Title: Sus scrofa GMP reductase 1 isoform X2 (XP_001929155.3)

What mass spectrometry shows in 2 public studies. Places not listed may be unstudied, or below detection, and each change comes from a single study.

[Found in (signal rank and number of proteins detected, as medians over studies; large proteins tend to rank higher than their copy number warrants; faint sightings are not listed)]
* biceps femoris muscle | #240 of 910 (1 study)
* skeletal muscle | #360 of 1800 (2 studies, 340 to 380)
* triceps brachii muscle | #280 of 950 (1 study)
* heart | #640 of 1300 (2 studies, 600 to 680)

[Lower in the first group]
* DMD exon 52 deletion vs wild type, younger than 1 week, in skeletal muscle of domestic pigs: 2.3× (n=4)